## Bacillus subtilis katE (Catalase-2) [P42234]

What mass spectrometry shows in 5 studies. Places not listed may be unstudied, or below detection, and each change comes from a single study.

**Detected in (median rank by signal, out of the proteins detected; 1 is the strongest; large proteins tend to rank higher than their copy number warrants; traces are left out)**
• pellicle biofilm — no. 560 of 2500 (1 study)
• cultured cells — no. 800 of 1700 (3 studies, 540 to 970)

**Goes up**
• 75 g/L surfactin (10 min) vs untreated [Bacillus subtilis strain 168 (KM0) cells grown in mineral salt medium]: 2x (n=3)
• 3% ethanol (60 min) vs untreated [Bacillus subtilis PY79 wild-type cells]: 64x (n=3)
• 3% ethanol (60 min) vs untreated, in stressosome deletion strain [Bacillus subtilis PY79 cells with clean deletion of rsbRA-rsbS and all other stressosome components]: quantified only in Deletion ethanol (n=3)
• 3% ethanol (60 min) vs untreated, in rsbRA/rsbS stop-codon strain [Bacillus subtilis PY79 cells with stop codons in rsbRA and rsbS and deletion of other stressosome components]: quantified only in Stop ethanol (n=3)
• 15 min at 54 °C vs before heat shock, wild type [Bacillus subtilis cultures grown in LB medium at 37 °C]: 3x (n=3)
• 30 min at 54 °C vs before heat shock, wild type [Bacillus subtilis cultures grown in LB medium at 37 °C]: 2.7x (n=3)
• 15 min at 54 °C vs before heat shock, ymcA deletion [Bacillus subtilis cultures grown in LB medium at 37 °C]: 4.5x (n=3)
• 30 min at 54 °C vs before heat shock, ymcA deletion [Bacillus subtilis cultures grown in LB medium at 37 °C]: 2.8x (n=3)
• 60 min at 54 °C vs before heat shock, ymcA deletion [Bacillus subtilis cultures grown in LB medium at 37 °C]: 2.2x (n=3)
• transition phase vs late exponential phase, wild type [Bacillus subtilis 168 cells grown in LB]: 2x (n=4)
• transition phase vs late exponential phase, ymcA deletion [Bacillus subtilis 168 cells grown in LB]: 6.4x (n=4)
• transition phase vs late exponential phase, (p)ppGpp0 mutant [Bacillus subtilis 168 cells grown in LB]: 13x (n=4)
• transition phase vs late exponential phase, (p)ppGpp0 ymcA double mutant [Bacillus subtilis 168 cells grown in LB]: 23x (n=4)
• ymcA deletion vs wild type, late exponential phase [Bacillus subtilis 168 cells grown in LB]: 2.3x (n=4)

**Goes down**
• ymcA deletion vs (p)ppGpp0 parent, late exponential phase [Bacillus subtilis 168 cells grown in LB]: 2.4x (n=4)
• 20 h vs 8 h of biofilm growth [pellicle biofilm of Bacillus subtilis NCIB 3610]: 12x (n=3)
• 32 h vs 8 h of biofilm growth [pellicle biofilm of Bacillus subtilis NCIB 3610]: 6.2x (n=3)